# Drosophila melanogaster kri Krishah, isoform B [M9PHI7]

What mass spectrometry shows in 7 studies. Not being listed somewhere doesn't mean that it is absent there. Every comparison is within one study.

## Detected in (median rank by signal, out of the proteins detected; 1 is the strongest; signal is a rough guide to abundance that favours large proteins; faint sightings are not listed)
- prepupa — #3100 of 6900 (1 study)
- S2R+ cells — #2400 of 4200 (1 study)
- larva — #2800 of 5000 (1 study)
- testis — #3700 of 5700 (1 study)

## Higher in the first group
- P. entomophila infection (16 h) vs uninfected, in dissected guts of adult male Drosophila melanogaster: quantified only in male 16 h infected (n=5)
- heterozygous atg2 mutation vs mtDNA mutator alone, in whole third instar Drosophila melanogaster larvae: 1.8-fold (n=4)

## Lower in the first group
- P. entomophila infection (16 h) vs uninfected, in dissected guts of adult female Drosophila melanogaster: 3.1-fold (n=5)

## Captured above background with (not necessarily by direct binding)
- Staufen-GFP pull-down vs GFP alone, in anti-GFP pull-downs from ovaries of transgenic Drosophila melanogaster flies: quantified only in Staufen (n=3)
- MIM-Emerald pull-down vs yw control pull-down, in anti-GFP pull-downs from salivary glands of third instar Drosophila melanogaster larvae: 3.7-fold (n=4)